## Proteome of the CA1 pyramidal layer and stratum radiatum in sham-operated mouse hippocampus [1-280 of 3371]

The CA1 pyramidal cell layer, together with the adjacent stratum radiatum, was laser-microdissected from hippocampal sections of sham-operated mice. These animals are the uninjured controls for a controlled cortical impact model of traumatic brain injury. The region contains the cell bodies of CA1 pyramidal neurons and their apical dendrites, where Schaffer collateral synapses form.

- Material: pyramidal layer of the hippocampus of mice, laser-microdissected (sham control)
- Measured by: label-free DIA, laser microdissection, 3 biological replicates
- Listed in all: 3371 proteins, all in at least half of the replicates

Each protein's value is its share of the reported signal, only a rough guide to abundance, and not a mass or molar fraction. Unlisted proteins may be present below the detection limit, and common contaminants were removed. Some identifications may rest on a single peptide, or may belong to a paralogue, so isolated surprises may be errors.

1. Actg1, Actin, cytoplasmic 2 [P63260]; 2.2%
2. Tuba1a, Tubulin alpha-1A chain [P68369]; 1.3%
3. Atp5f1a, ATP synthase F(1) complex subunit alpha, mitochondrial [Q03265]; 1.3%
4. H4c1, Histone H4 [P62806]; 1.1%
5. Tuba4a, Tubulin alpha-4A chain [P68368]; 1%
6. H2ac4/H2ac6/H2ac7/…, Histone H2A type 1-B [C0HKE1]; 1%
7. H2bc7/H2bc14/H2bc3/…, Histone H2B type 1-F/J/L [P10853]; 1%
8. Ppp3ca, Protein phosphatase 3 catalytic subunit alpha [P63328]; 0.91%
9. Dpysl2, Dihydropyrimidinase-related protein 2 [O08553]; 0.89%
10. Pkm, Pyruvate kinase PKM [P52480]; 0.85%
11. Atp1a3, Sodium/potassium-transporting ATPase subunit alpha-3 [Q6PIC6]; 0.82%
12. Gnao1, Guanine nucleotide-binding protein G(o) subunit alpha [P18872]; 0.79%
13. Atp1a2, Sodium/potassium-transporting ATPase subunit alpha-2 [Q6PIE5]; 0.79%
14. Tubb4b, Tubulin beta-4B chain [P68372]; 0.77%
15. Gapdh, Glyceraldehyde-3-phosphate dehydrogenase [P16858]; 0.75%
16. Ywhaz, 14-3-3 protein zeta/delta [P63101]; 0.73%
17. Dnm1, Dynamin-1 [P39053]; 0.7%
18. Nsf, Vesicle-fusing ATPase [P46460]; 0.69%
19. Hk1, Hexokinase-1 [P17710]; 0.64%
20. Tubb2a, Tubulin beta-2A chain [Q7TMM9]; 0.63%
21. Hspa8, Heat shock cognate 71 kDa protein [P63017]; 0.62%
22. Crmp1, Dihydropyrimidinase-related protein 1 [P97427]; 0.62%
23. Atp6v1a, V-type proton ATPase catalytic subunit A [P50516]; 0.59%
24. Atp5f1b, ATP synthase F(1) complex catalytic subunit beta, mitochondrial [P56480]; 0.57%
25. Ckb, Creatine kinase B-type [Q04447]; 0.57%
26. Got1, Aspartate aminotransferase, cytoplasmic [P05201]; 0.55%
27. Eno2, Gamma-enolase [P17183]; 0.54%
28. Eef1a1, Elongation factor 1-alpha 1 [P10126]; 0.53%
29. Basp1, Brain acid soluble protein 1 [Q91XV3]; 0.51%
30. Got2, Aspartate aminotransferase, mitochondrial [P05202]; 0.48%
31. Ppia, Peptidyl-prolyl cis-trans isomerase A [P17742]; 0.48%
32. Mdh2, Malate dehydrogenase, mitochondrial [P08249]; 0.45%
33. Tpi1, Triosephosphate isomerase [P17751]; 0.45%
34. Rab3a, Ras-related protein Rab-3A [P63011]; 0.44%
35. Ywhag, 14-3-3 protein gamma [P61982]; 0.44%
36. Mdh1, Malate dehydrogenase, cytoplasmic [P14152]; 0.44%
37. Gpm6a, Neuronal membrane glycoprotein M6-a [P35802]; 0.43%
38. Stxbp1, Syntaxin-binding protein 1 [O08599]; 0.43%
39. Syn1, Synapsin-1 [O88935]; 0.39%
40. Ldha, L-lactate dehydrogenase A chain [P06151]; 0.38%
41. Slc25a5, ADP/ATP translocase 2 [P51881]; 0.38%
42. Mtco2, Cytochrome c oxidase subunit 2 [P00405]; 0.37%
43. Cltc, Clathrin heavy chain 1 [Q68FD5]; 0.37%
44. Gnb2, Guanine nucleotide-binding protein G(I)/G(S)/G(T) subunit beta-2 [P62880]; 0.36%
45. Aldoa, Fructose-bisphosphate aldolase A [P05064]; 0.36%
46. Tmsb10, Thymosin beta-10 [Q6ZWY8]; 0.35%
47. Tubb3, Tubulin beta-3 chain [Q9ERD7]; 0.33%
48. Ubb/Ubc/Rps27a/…, Polyubiquitin-B [P0CG49]; 0.33%
49. Hsp90ab1, Heat shock protein HSP 90-beta [P11499]; 0.32%
50. Atp6v1e1, V-type proton ATPase subunit E 1 [P50518]; 0.31%
51. Aco2, Aconitate hydratase, mitochondrial [Q99KI0]; 0.31%
52. Ywhae, 14-3-3 protein epsilon [P62259]; 0.31%
53. Sh3gl2, Endophilin-A1 [Q62420]; 0.31%
54. Thy1, Thy-1 membrane glycoprotein [P01831]; 0.3%
55. Camk2b, Calcium/calmodulin-dependent protein kinase type II subunit beta [P28652]; 0.29%
56. Sptan1, Spectrin alpha chain, non-erythrocytic 1 [P16546]; 0.28%
57. Ckmt1, Creatine kinase U-type, mitochondrial [P30275]; 0.28%
58. Sod1, Superoxide dismutase [Cu-Zn] [P08228]; 0.28%
59. Hspe1, 10 kDa heat shock protein, mitochondrial [Q64433]; 0.27%
60. Asap2, Arf-GAP with SH3 domain, ANK repeat and PH domain-containing protein 2 [Q7SIG6]; 0.26%
61. Arf3/Arf1, ADP-ribosylation factor 3 [P61205]; 0.26%
62. Atp6v1b2, V-type proton ATPase subunit B, brain isoform [P62814]; 0.25%
63. Vamp2, Vesicle-associated membrane protein 2 [P63044]; 0.24%
64. Cs, Citrate synthase, mitochondrial [Q9CZU6]; 0.24%
65. Calm1/Calm2/Calm3, Calmodulin-1 [P0DP26]; 0.24%
66. Hnrnpk, Heterogeneous nuclear ribonucleoprotein K [P61979]; 0.24%
67. Nrgn, Neurogranin [P60761]; 0.24%
68. Pdha1, Pyruvate dehydrogenase E1 component subunit alpha, somatic form, mitochondrial [P35486]; 0.23%
69. Gnb1, Guanine nucleotide-binding protein G(I)/G(S)/G(T) subunit beta-1 [P62874]; 0.22%
70. Uqcrc1, Cytochrome b-c1 complex subunit 1, mitochondrial [Q9CZ13]; 0.22%
71. Pfn2, Profilin-2 [Q9JJV2]; 0.22%
72. Slc25a4, ADP/ATP translocase 1 [P48962]; 0.21%
73. Arpc4, Actin-related protein 2/3 complex subunit 4 [P59999]; 0.21%
74. Cox6c, Cytochrome c oxidase subunit 6C [Q9CPQ1]; 0.21%
75. Camk2a, Calcium/calmodulin-dependent protein kinase type II subunit alpha [P11798]; 0.21%
76. Amph, Amphiphysin [Q7TQF7]; 0.21%
77. Ncan, Neurocan core protein [P55066]; 0.2%
78. Map2, Microtubule-associated protein 2 [P20357]; 0.2%
79. Eno1, Alpha-enolase [P17182]; 0.2%
80. Hpca, Neuron-specific calcium-binding protein hippocalcin [P84075]; 0.2%
81. Stx1b, Syntaxin-1B [P61264]; 0.2%
82. Sptbn1, Spectrin beta chain, non-erythrocytic 1 [Q62261]; 0.2%
83. Map1a, Microtubule-associated protein 1A [Q9QYR6]; 0.19%
84. Prdx5, Peroxiredoxin-5, mitochondrial [P99029]; 0.19%
85. Hspd1, 60 kDa heat shock protein, mitochondrial [P63038]; 0.19%
86. Arpc3, Actin-related protein 2/3 complex subunit 3 [Q9JM76]; 0.19%
87. Atp1b1, Sodium/potassium-transporting ATPase subunit beta-1 [P14094]; 0.19%
88. Vdac2, Non-selective voltage-gated ion channel VDAC2 [Q60930]; 0.18%
89. Nme1, Nucleoside diphosphate kinase A [P15532]; 0.18%
90. Atp2b1, Plasma membrane calcium-transporting ATPase 1 [G5E829]; 0.18%
91. Ndufs1, NADH-ubiquinone oxidoreductase 75 kDa subunit, mitochondrial [Q91VD9]; 0.18%
92. Cpne6, Copine-6 [Q9Z140]; 0.18%
93. Camkv, CaM kinase-like vesicle-associated protein [Q3UHL1]; 0.18%
94. Sfpq, Splicing factor, proline- and glutamine-rich [Q8VIJ6]; 0.18%
95. Rps9, Small ribosomal subunit protein uS4 [Q6ZWN5]; 0.18%
96. Ncdn, Neurochondrin [Q9Z0E0]; 0.17%
97. Slc25a12, Electrogenic aspartate/glutamate antiporter SLC25A12, mitochondrial [Q8BH59]; 0.17%
98. Cfl1, Cofilin-1 [P18760]; 0.17%
99. Tubb5, Tubulin beta-5 chain [P99024]; 0.17%
100. Cycs, Cytochrome c, somatic [P62897]; 0.17%
101. Prdx2, Peroxiredoxin-2 [Q61171]; 0.17%
102. Syngap1, Ras/Rap GTPase-activating protein SynGAP [F6SEU4]; 0.17%
103. Omg, Oligodendrocyte-myelin glycoprotein [Q63912]; 0.17%
104. Actr3, Actin-related protein 3 [Q99JY9]; 0.17%
105. Ap2b1, AP-2 complex subunit beta [Q9DBG3]; 0.17%
106. Gstm7, Glutathione S-transferase Mu 7 [Q80W21]; 0.17%
107. Ywhah, 14-3-3 protein eta [P68510]; 0.17%
108. Ap2a1, AP-2 complex subunit alpha-1 [P17426]; 0.17%
109. Cox6b1, Cytochrome c oxidase subunit 6B1 [P56391]; 0.16%
110. Glul, Glutamine synthetase [P15105]; 0.16%
111. Bcan, Brevican core protein [Q61361]; 0.16%
112. Pdhb, Pyruvate dehydrogenase E1 component subunit beta, mitochondrial [Q9D051]; 0.16%
113. Arpc5, Actin-related protein 2/3 complex subunit 5 [Q9CPW4]; 0.16%
114. Atp5me, ATP synthase F(0) complex subunit e, mitochondrial [Q06185]; 0.16%
115. Atp6v0a1, V-type proton ATPase 116 kDa subunit a 1 [Q9Z1G4]; 0.16%
116. Vdac1, Non-selective voltage-gated ion channel VDAC1 [Q60932]; 0.16%
117. Cntn1, Contactin-1 [P12960]; 0.16%
118. Hnrnpa2b1, Heterogeneous nuclear ribonucleoproteins A2/B1 [O88569]; 0.16%
119. Supt6h, Transcription elongation factor SPT6 [Q62383]; 0.16%
120. Ube2n, Ubiquitin-conjugating enzyme E2 N [P61089]; 0.15%
121. Prdx6, Peroxiredoxin-6 [O08709]; 0.15%
122. Icam5, Intercellular adhesion molecule 5 [Q60625]; 0.15%
123. Capzb, F-actin-capping protein subunit beta [P47757]; 0.15%
124. Atp2a2, Sarcoplasmic/endoplasmic reticulum calcium ATPase 2 [O55143]; 0.15%
125. Snap91, Clathrin coat assembly protein AP180 [Q61548]; 0.15%
126. Syt1, Synaptotagmin-1 [P46096]; 0.15%
127. Rps13, Small ribosomal subunit protein uS15 [P62301]; 0.15%
128. Rpl27a, Large ribosomal subunit protein uL15 [P14115]; 0.15%
129. Rps4x, Small ribosomal subunit protein eS4 [P62702]; 0.15%
130. Hapln1, Hyaluronan and proteoglycan link protein 1 [Q9QUP5]; 0.15%
131. Atp6v0d1, V-type proton ATPase subunit d 1 [P51863]; 0.15%
132. Mbp, Myelin basic protein [P04370]; 0.15%
133. Vcp, Transitional endoplasmic reticulum ATPase [Q01853]; 0.15%
134. Nav1, Neuron navigator 1 [Q8CH77]; 0.15%
135. Pgk1, Phosphoglycerate kinase 1 [P09411]; 0.14%
136. Pfkl, ATP-dependent 6-phosphofructokinase, liver type [P12382]; 0.14%
137. Atp5po, ATP synthase peripheral stalk subunit OSCP, mitochondrial [Q9DB20]; 0.14%
138. Arpc1a, Actin-related protein 2/3 complex subunit 1A [Q9R0Q6]; 0.14%
139. Cox4i1, Cytochrome c oxidase subunit 4 isoform 1, mitochondrial [P19783]; 0.14%
140. Rps3, Small ribosomal subunit protein uS3 [P62908]; 0.14%
141. Hsp90aa1, Heat shock protein HSP 90-alpha [P07901]; 0.14%
142. Gria2, Glutamate receptor 2 [P23819]; 0.14%
143. Capza2, F-actin-capping protein subunit alpha-2 [P47754]; 0.14%
144. Syp, Synaptophysin [Q62277]; 0.14%
145. Hspa5, Endoplasmic reticulum chaperone BiP [P20029]; 0.14%
146. Uchl1, Ubiquitin carboxyl-terminal hydrolase isozyme L1 [Q9R0P9]; 0.13%
147. Gpi, Glucose-6-phosphate isomerase [P06745]; 0.13%
148. Lsamp, Limbic system-associated membrane protein [Q8BLK3]; 0.13%
149. Cadm2, Cell adhesion molecule 2 [Q8BLQ9]; 0.13%
150. Tkt, Transketolase [P40142]; 0.13%
151. Mapk1, Mitogen-activated protein kinase 1 [P63085]; 0.13%
152. Dlst, Dihydrolipoyllysine-residue succinyltransferase component of 2-oxoglutarate dehydrogenase complex, mitochondrial [Q9D2G2]; 0.13%
153. Dnm2, Dynamin-2 [P39054]; 0.13%
154. Arf5, ADP-ribosylation factor 5 [P84084]; 0.13%
155. Ncam1, Neural cell adhesion molecule 1 [P13595]; 0.13%
156. Zc3h18, Zinc finger CCCH domain-containing protein 18 [Q0P678]; 0.13%
157. Ppp2r1a, Serine/threonine-protein phosphatase 2A 65 kDa regulatory subunit A alpha isoform [Q76MZ3]; 0.13%
158. Dld, Dihydrolipoyl dehydrogenase, mitochondrial [O08749]; 0.13%
159. Ap2m1, AP-2 complex subunit mu [P84091]; 0.13%
160. Atp5f1c, ATP synthase F(1) complex subunit gamma, mitochondrial [Q91VR2]; 0.13%
161. Rpl8, Large ribosomal subunit protein uL2 [P62918]; 0.13%
162. Sucla2, Succinate--CoA ligase [ADP-forming] subunit beta, mitochondrial [Q9Z2I9]; 0.13%
163. Cadps, Calcium-dependent secretion activator 1 [Q80TJ1]; 0.13%
164. Pygm, Glycogen phosphorylase, muscle form [Q9WUB3]; 0.12%
165. Rab11b, Ras-related protein Rab-11B [P46638]; 0.12%
166. Ywhab, 14-3-3 protein beta/alpha [Q9CQV8]; 0.12%
167. Wdr1, WD repeat-containing protein 1 [O88342]; 0.12%
168. Pebp1, Phosphatidylethanolamine-binding protein 1 [P70296]; 0.12%
169. Nckap1, Nck-associated protein 1 [P28660]; 0.12%
170. Rpl18, Large ribosomal subunit protein eL18 [P35980]; 0.12%
171. Ap2a2, AP-2 complex subunit alpha-2 [P17427]; 0.12%
172. Vsnl1, Visinin-like protein 1 [P62761]; 0.12%
173. Tnr, Tenascin-R [Q8BYI9]; 0.12%
174. Nfasc, Neurofascin [Q810U3]; 0.12%
175. Ywhaq, 14-3-3 protein theta [P68254]; 0.12%
176. Rpl6, Large ribosomal subunit protein eL6 [P47911]; 0.12%
177. Rabl3, Rab-like protein 3 [Q9D4V7]; 0.12%
178. Slc25a22, Mitochondrial glutamate carrier 1 [Q9D6M3]; 0.12%
179. Crym, Ketimine reductase mu-crystallin [O54983]; 0.12%
180. Sncb, Beta-synuclein [Q91ZZ3]; 0.11%
181. Ogdh, 2-oxoglutarate dehydrogenase complex component E1 [Q60597]; 0.11%
182. Ran, GTP-binding nuclear protein Ran [P62827]; 0.11%
183. Stip1, Stress-induced-phosphoprotein 1 [Q60864]; 0.11%
184. H1-3, Histone H1.3 [P43277]; 0.11%
185. Pacsin1, Protein kinase C and casein kinase substrate in neurons protein 1 [Q61644]; 0.11%
186. Uba1, Ubiquitin-like modifier-activating enzyme 1 [Q02053]; 0.11%
187. Slc1a2, Excitatory amino acid transporter 2 [P43006]; 0.11%
188. Aldoc, Fructose-bisphosphate aldolase C [P05063]; 0.11%
189. Synj1, Synaptojanin-1 [Q8CHC4]; 0.11%
190. Snap25, Synaptosomal-associated protein 25 [P60879]; 0.11%
191. Cotl1, Coactosin-like protein [Q9CQI6]; 0.11%
192. Slc3a2, Amino acid transporter heavy chain SLC3A2 [P10852]; 0.11%
193. Ptprz1, Receptor-type tyrosine-protein phosphatase zeta [B9EKR1]; 0.11%
194. Coro1a, Coronin-1A [O89053]; 0.11%
195. Ube2v1, Ubiquitin-conjugating enzyme E2 variant 1 [Q9CZY3]; 0.11%
196. Fabp3, Fatty acid-binding protein, heart [P11404]; 0.11%
197. Dlat, Dihydrolipoyllysine-residue acetyltransferase component of pyruvate dehydrogenase complex, mitochondrial [Q8BMF4]; 0.11%
198. Srsf2, Serine/arginine-rich splicing factor 2 [Q62093]; 0.1%
199. Gria1, Glutamate receptor 1 [P23818]; 0.1%
200. Tpm3, Tropomyosin alpha-3 chain [P21107]; 0.1%
201. Uqcrb, Cytochrome b-c1 complex subunit 7 [Q9D855]; 0.1%
202. Park7, Parkinson disease protein 7 homolog [Q99LX0]; 0.1%
203. Pdia3, Protein disulfide-isomerase A3 [P27773]; 0.1%
204. Bsg, Basigin [P18572]; 0.1%
205. Itpka, Inositol-trisphosphate 3-kinase A [Q8R071]; 0.1%
206. Slc17a7, Vesicular glutamate transporter 1 [Q3TXX4]; 0.1%
207. Glud1, Glutamate dehydrogenase 1, mitochondrial [P26443]; 0.1%
208. Wasf1, Actin-binding protein WASF1 [Q8R5H6]; 0.099%
209. Map1b, Microtubule-associated protein 1B [P14873]; 0.098%
210. Idh3a, Isocitrate dehydrogenase [NAD] subunit alpha, mitochondrial [Q9D6R2]; 0.098%
211. Srsf3, Serine/arginine-rich splicing factor 3 [P84104]; 0.096%
212. Wfs1, Wolframin [P56695]; 0.096%
213. Atp5pd, ATP synthase peripheral stalk subunit d, mitochondrial [Q9DCX2]; 0.095%
214. Gdi2, Rab GDP dissociation inhibitor beta [Q61598]; 0.095%
215. Ntm, Neurotrimin [Q99PJ0]; 0.094%
216. Ldhb, L-lactate dehydrogenase B chain [P16125]; 0.094%
217. Prkcb, Protein kinase C beta type [P68404]; 0.094%
218. Prdx1, Peroxiredoxin-1 [P35700]; 0.094%
219. Plcl1, Inactive phospholipase C-like protein 1 [Q3USB7]; 0.094%
220. Atp5pb, ATP synthase peripheral stalk subunit b, mitochondrial [Q9CQQ7]; 0.093%
221. Ppp3cb, Serine/threonine-protein phosphatase 2B catalytic subunit beta isoform [P48453]; 0.092%
222. Rac1, Ras-related C3 botulinum toxin substrate 1 [P63001]; 0.092%
223. Actr2, Actin-related protein 2 [P61161]; 0.092%
224. Nipsnap1, Protein NipSnap homolog 1 [O55125]; 0.092%
225. Atp2b2, Plasma membrane calcium-transporting ATPase 2 [Q9R0K7]; 0.092%
226. Rbmx, RNA-binding motif protein, X chromosome [Q9WV02]; 0.091%
227. Rpl15, Large ribosomal subunit protein eL15 [Q9CZM2]; 0.091%
228. Rpl36, Large ribosomal subunit protein eL36 [P47964]; 0.091%
229. Ap2s1, AP-2 complex subunit sigma [P62743]; 0.09%
230. Fth1, Ferritin heavy chain [P09528]; 0.09%
231. Igsf8, Immunoglobulin superfamily member 8 [Q8R366]; 0.089%
232. Ca2, Carbonic anhydrase 2 [P00920]; 0.089%
233. Uqcrc2, Cytochrome b-c1 complex subunit 2, mitochondrial [Q9DB77]; 0.089%
234. Atp1a1, Sodium/potassium-transporting ATPase subunit alpha-1 [Q8VDN2]; 0.088%
235. Sv2a, Synaptic vesicle glycoprotein 2A [Q9JIS5]; 0.088%
236. Calr, Calreticulin [P14211]; 0.088%
237. Prkcg, Protein kinase C gamma type [P63318]; 0.087%
238. Hnrnpu, Heterogeneous nuclear ribonucleoprotein U [Q8VEK3]; 0.087%
239. Uqcrfs1, Cytochrome b-c1 complex subunit Rieske, mitochondrial [Q9CR68]; 0.087%
240. Syn2, Synapsin-2 [Q64332]; 0.087%
241. Cyfip1, Cytoplasmic FMR1-interacting protein 1 [Q7TMB8]; 0.087%
242. Immt, MICOS complex subunit Mic60 [Q8CAQ8]; 0.086%
243. Septin5, Septin-5 [Q9Z2Q6]; 0.085%
244. Cox7a2, Cytochrome c oxidase subunit 7A2, mitochondrial [P48771]; 0.084%
245. Syngr1, Synaptogyrin-1 [O55100]; 0.084%
246. Syt5, Synaptotagmin-5 [Q9R0N5]; 0.083%
247. Rap1a, Ras-related protein Rap-1A [P62835]; 0.083%
248. Rps18, Small ribosomal subunit protein uS13 [P62270]; 0.082%
249. Dnm1l, Dynamin-1-like protein [Q8K1M6]; 0.082%
250. Gpd2, Glycerol-3-phosphate dehydrogenase, mitochondrial [Q64521]; 0.082%
251. Hnrnpa3, Heterogeneous nuclear ribonucleoprotein A3 [Q8BG05]; 0.081%
252. Rpl7, Large ribosomal subunit protein uL30 [P14148]; 0.079%
253. Aftph, Aftiphilin [Q80WT5]; 0.079%
254. Atp6v1h, V-type proton ATPase subunit H [Q8BVE3]; 0.078%
255. Ndufv1, NADH dehydrogenase [ubiquinone] flavoprotein 1, mitochondrial [Q91YT0]; 0.078%
256. Rab6b, Ras-related protein Rab-6B [P61294]; 0.078%
257. Hnrnpl, Heterogeneous nuclear ribonucleoprotein L [Q8R081]; 0.078%
258. Add2, Beta-adducin [Q9QYB8]; 0.078%
259. Ddah1, N(G),N(G)-dimethylarginine dimethylaminohydrolase 1 [Q9CWS0]; 0.078%
260. Hspa12a, Heat shock 70 kDa protein 12A [Q8K0U4]; 0.078%
261. Eif4a1, Eukaryotic initiation factor 4A-I [P60843]; 0.077%
262. Vps35, Vacuolar protein sorting-associated protein 35 [Q9EQH3]; 0.076%
263. Eef2, Elongation factor 2 [P58252]; 0.076%
264. Clta, Clathrin light chain A [O08585]; 0.076%
265. Setx, Probable helicase senataxin [A2AKX3]; 0.075%
266. Fxyd7, FXYD domain-containing ion transport regulator 7 [P59648]; 0.075%
267. Pdxp, Chronophin [P60487]; 0.074%
268. Ppp2cb, Serine/threonine-protein phosphatase 2A catalytic subunit beta isoform [P62715]; 0.074%
269. Dync1h1, Cytoplasmic dynein 1 heavy chain 1 [Q9JHU4]; 0.073%
270. Prrt2, Proline-rich transmembrane protein 2 [E9PUL5]; 0.072%
271. Rps10, Small ribosomal subunit protein eS10 [P63325]; 0.072%
272. Pcbp1, Poly(rC)-binding protein 1 [P60335]; 0.071%
273. Ppp3r1, Calcineurin subunit B type 1 [Q63810]; 0.071%
274. Dlg2, Disks large homolog 2 [Q91XM9]; 0.071%
275. Cbr1, Carbonyl reductase [NADPH] 1 [P48758]; 0.071%
276. Npepps, Puromycin-sensitive aminopeptidase [Q11011]; 0.07%
277. Tagln3, Transgelin-3 [Q9R1Q8]; 0.07%
278. Pgam1, Phosphoglycerate mutase 1 [Q9DBJ1]; 0.07%
279. Rab7a, Ras-related protein Rab-7a [P51150]; 0.07%
280. Rpl13, Large ribosomal subunit protein eL13 [P47963]; 0.069%

Synaptic and neuronal proteins rank high, including calcineurin A-alpha (Ppp3ca), synapsin-1, Rab3A, dynamin-1, Munc18-1, gamma-enolase and beta-III tubulin. This fits a region rich in neurons and synapses.